PF3D7_0923400 – Uncharacterized protein in Plasmodium falciparum

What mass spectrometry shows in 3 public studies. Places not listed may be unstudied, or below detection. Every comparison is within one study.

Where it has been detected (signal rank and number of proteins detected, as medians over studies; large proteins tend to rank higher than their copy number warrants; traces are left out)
- gametocytes — no. 2000 of 4300 (1 study)
- cultured cells — no. 2000 of 3800 (2 studies, 1700 to 2200)
- asexual blood stage (Plasmodium falciparum with Homo sapiens) — no. 2700 of 5900 (1 study)